Fecal organic acids in mice 24 hours after a single 1% carbon tetrachloride injection versus olive oil controls

Carbon tetrachloride (CCl4) is a liver toxin that is activated by cytochrome P450 enzymes, mainly CYP2E1, into a radical that causes acute hepatocyte necrosis. To model acute hepatitis, mice received eleven olive oil injections over four weeks and then one intraperitoneal injection of 1% CCl4. Controls received olive oil only. Feces were collected 24 hours after the last injection and analysed with a targeted LC-MS panel of organic acids in negative ion mode.

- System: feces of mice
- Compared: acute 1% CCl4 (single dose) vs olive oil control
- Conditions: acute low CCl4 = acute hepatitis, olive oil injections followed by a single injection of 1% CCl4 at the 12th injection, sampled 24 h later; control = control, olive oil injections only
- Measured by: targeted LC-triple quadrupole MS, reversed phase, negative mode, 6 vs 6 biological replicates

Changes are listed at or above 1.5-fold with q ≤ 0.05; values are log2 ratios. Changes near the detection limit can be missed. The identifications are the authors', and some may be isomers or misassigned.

Of 16 compounds compared, 1 was higher and none lower in “acute low CCl4” than in “control”.

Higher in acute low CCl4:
Malic acid: +0.7, 6/6 agree, q=0.05.

At this low single dose, malic acid, a tricarboxylic acid cycle intermediate, is higher than in controls (1.7-fold).